**N-Caffeoyltryptophan**

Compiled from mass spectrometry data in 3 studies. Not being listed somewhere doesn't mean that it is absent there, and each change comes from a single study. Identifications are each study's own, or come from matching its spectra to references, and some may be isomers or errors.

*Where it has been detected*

- brewed coffee (Coffea arabica)	1 study
- saliva (Homo sapiens)	1 study
- several tissues (Nephrolepis auriculata)	1 study